**AHCY Adenosylhomocysteinase, Bos taurus**

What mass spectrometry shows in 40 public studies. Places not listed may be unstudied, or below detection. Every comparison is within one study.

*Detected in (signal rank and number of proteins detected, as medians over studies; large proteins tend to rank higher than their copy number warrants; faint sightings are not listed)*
• liver [no. 12 of 720 (1 study)]
• submandibular gland [no. 31 of 3100 (1 study)]
• kidney [no. 67 of 5200 (1 study)]
• anterior pituitary [no. 79 of 3800 (1 study)]
• peripheral blood lymphocytes [no. 73 of 1900 (1 study)]
• granulosa cells [no. 120 of 4100 (1 study)]
• rumen wall [no. 45 of 560 (1 study)]
• rumen epithelium [no. 110 of 3000 (1 study)]
• testis [no. 140 of 4400 (1 study)]
• oocytes [no. 84 of 700 (2 studies, 53 to 120)]
• MDBK cells (Bos taurus with Caprine alphaherpesvirus 1) [no. 190 of 3100 (1 study)]
• MDBK cells [no. 190 of 3100 (1 study)]
• arcuate nucleus [no. 240 of 4300 (1 study)]
• endometrial epithelial cells [no. 150 of 1700 (1 study)]
• blood serum [no. 81 of 400 (1 study)]
• cumulus cells [no. 200 of 2100 (1 study)]
• myoblasts [no. 300 of 4800 (1 study)]
• corpus luteum [no. 180 of 1700 (1 study)]
• foodcrust [no. 71 of 230 (1 study)]
• vitreous humor [no. 190 of 1200 (1 study)]
• longissimus thoracis muscle [no. 160 of 600 (1 study)]
• skeletal muscle [no. 200 of 940 (1 study)]
• milk somatic cells [no. 270 of 1500 (1 study)]
• embryo [no. 310 of 1700 (1 study)]
• blastocyst [no. 390 of 2200 (2 studies, 80 to 690)]
• 4-6 cell embryo [no. 410 of 1600 (1 study)]
• 8-12 cell embryo [no. 430 of 1600 (1 study)]
• soft palate epithelial cells (Bos taurus with Foot-and-mouth disease virus) [no. 560 of 2400 (1 study)]
• cerebral cortex [no. 450 of 1200 (1 study)]
• Brie cheese (microbial community with Bos taurus) [no. 730 of 1400 (1 study)]
• sperm [no. 1100 of 2100 (2 studies, 980 to 1300)]

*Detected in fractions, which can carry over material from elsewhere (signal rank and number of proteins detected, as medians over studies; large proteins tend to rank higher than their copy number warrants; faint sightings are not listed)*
• liver, membranes [no. 31 of 1000 (1 study)]
• fetal bovine serum, small extracellular vesicles [no. 80 of 800 (1 study)]
• blood serum, filter-retained particles [no. 120 of 1100 (1 study)]
• BL20 cells, extracellular vesicles (Bos taurus with Theileria annulata) [no. 110 of 810 (1 study)]
• lens cortex, soluble fraction [no. 130 of 710 (1 study)]
• uterine fluid, extracellular vesicles [no. 260 of 1600 (2 studies, 170 to 350)]
• rod outer segments, membranes [no. 380 of 2900 (1 study)]
• vitreous humor, extracellular vesicles [no. 240 of 970 (1 study)]

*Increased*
• culture medium of knee articular cartilage explants from 1-2-week-old calves | TNFα/IL-6/sIL-6R cytokines vs untreated | 6.3-fold (n=3)
• corpus luteum of German Fleckvieh dairy cows | pregnancy month >7 vs month 1-2 | 1.6-fold (n=8)
• small extracellular vesicles isolated by ultracentrifugation from foetal bovine serum | heat inactivation after EV depletion vs no heat inactivation | 2.4-fold (n=3)
• small extracellular vesicles isolated by ultracentrifugation from foetal bovine serum | heat inactivation after EV depletion vs heat inactivation before EV depletion | 2.7-fold (n=3)

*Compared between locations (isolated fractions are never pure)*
• Bos taurus decellularized extracellular matrix | ovarian cortex vs ovarian medulla | 1.7-fold higher (n=10)